**Psmb7 Proteasome subunit beta type-7, Rattus norvegicus**

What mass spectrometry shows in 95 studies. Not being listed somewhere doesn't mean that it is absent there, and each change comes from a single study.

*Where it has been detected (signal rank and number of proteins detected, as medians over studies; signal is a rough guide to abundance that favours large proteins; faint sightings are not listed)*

  NR8383 cells  #540 of 6000 (1 study)
  spermatids  #480 of 4200 (1 study)
  spermatocytes  #510 of 4300 (1 study)
  cultured neuronal cells  #670 of 6300 (1 study)
  testis  #480 of 3000 (4 studies, 360 to 540)
  ovary  #430 of 2400 (1 study)
  Sertoli cells  #590 of 4400 (1 study)
  heart primordium  #760 of 7200 (1 study)
  PC12 cells  #570 of 3600 (3 studies, 490 to 780)
  primitive heart tube  #810 of 7100 (1 study)
  bone marrow mesenchymal stromal cells  #870 of 7300 (1 study)
  lateral septum  #640 of 3800 (1 study)
  nucleus accumbens  #820 of 5900 (2 studies, 680 to 960)
  INS-1 832/13 cells  #620 of 3200 (1 study)
  cardiomyocytes  #720 of 4000 (3 studies, 590 to 1300)
  oligodendrocyte precursor cells  #730 of 3400 (1 study)
  kidney tubules  #990 of 5900 (1 study)
  blood  #480 of 1400 (1 study)
  skeletal muscle  #680 of 2600 (2 studies, 570 to 790)
  spinal cord  #1000 of 5500 (4 studies, 260 to 1900)
  cortical neurons  #820 of 3300 (2 studies, 440 to 1200)
  R28 cells  #920 of 4200 (1 study)
  kidney  #900 of 4000 (6 studies, 770 to 1200)
  right atrium  #1100 of 5700 (1 study)
  primary hepatocytes  #720 of 2200 (1 study)
  tibialis anterior muscle  #390 of 640 (1 study)
  left ventricle  #1200 of 5400 (1 study)
  INS-1 cells  #1100 of 5000 (1 study)
  atrial cardiomyocytes  #1100 of 4400 (1 study)
  glomerulus  #1300 of 6200 (1 study)
  spleen  #890 of 2600 (1 study)
  plantaris muscle  #580 of 1100 (1 study)
  right ventricle  #1300 of 5300 (1 study)
  lung  #1300 of 5100 (3 studies, 700 to 4400)
  INS-1E cells  #1400 of 6300 (2 studies, 1100 to 1700)
  neocortex  #1000 of 3300 (1 study)
  heart  #1000 of 3100 (12 studies, middle half 800 to 1100)
  muscle  #690 of 1400 (1 study)
  brain  #1000 of 3000 (8 studies, middle half 860 to 1200)
  hippocampus  #1200 of 4400 (9 studies, middle half 910 to 1400)
  cerebral cortex  #1200 of 3900 (1 study)
  liver  #1100 of 3300 (12 studies, middle half 820 to 1200)
  left atrium  #1600 of 5600 (1 study)
  RCS cells  #1200 of 3400 (1 study)
  medial amygdala  #1500 of 4500 (1 study)
  cardiomyocyte-neuron co-culture  #1100 of 2500 (1 study)
  urine  #990 of 1900 (1 study)
  medial prefrontal cortex  #1600 of 4500 (1 study)
  heart left ventricle  #1400 of 3300 (4 studies, 810 to 1600)
  visual cortex  #1000 of 1900 (1 study)
  cardiac fibroblasts  #1300 of 2800 (1 study)
  thymus  #1600 of 3800 (1 study)
  submandibular gland  #1700 of 4700 (1 study)
  cochlea  #1200 of 2000 (1 study)
  cerebellum molecular layer  #1900 of 5100 (1 study)
  neurointermediate lobe of pituitary  #2400 of 7400 (2 studies, 1600 to 3200)
  cerebellar white matter  #1900 of 4900 (1 study)
  astrocytes  #1700 of 3700 (1 study)
  colon  #1200 of 1800 (1 study)
  frontal cortex  #2400 of 5800 (2 studies, 1100 to 3800)
  trigeminal ganglion  #2600 of 4800 (1 study)

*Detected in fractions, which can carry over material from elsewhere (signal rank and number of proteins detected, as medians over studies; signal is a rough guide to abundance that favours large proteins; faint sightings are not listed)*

  brain, synaptic vesicles  #180 of 3200 (1 study)
  L6 myoblasts, membranes  #700 of 6200 (1 study)
  INS-1E cells, cytoplasm  #860 of 6800 (1 study)
  liver, microsomes  #910 of 5400 (1 study)
  cultured neuronal cells, culture medium  #760 of 2900 (1 study)
  cultured neurons, membranes  #690 of 2300 (1 study)

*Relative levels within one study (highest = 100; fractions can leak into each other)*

  testis 100, liver 62, brain 53, skeletal muscle 51, down to spleen 24
  testis 100, kidney 65, skeletal muscle 60, lung 35
  fractions of INS-1E cells: cytoplasm 100, whole 54, membranes 10, nucleus 4

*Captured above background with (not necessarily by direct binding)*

  PDE3A1-mCherry pull-down vs mCherry alone, in RFP-Trap pull-downs from neonatal rat ventricular myocytes: quantified only in PDE3A1 bait (n=3)

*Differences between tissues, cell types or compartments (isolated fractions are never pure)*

  membrane fraction vs total lysate, in Rattus norvegicus INS-1E cells: 6.6x lower (n=3)
  nucleus vs total lysate, in Rattus norvegicus INS-1E cells: 14x lower (n=3)
  lung vs kidney, in Rattus norvegicus: 2x lower (n=4)
  testis vs liver, both fresh frozen, in Rattus norvegicus: 2.1x higher (n=4)
  testis vs kidney, in Rattus norvegicus: 1.6x higher (n=4)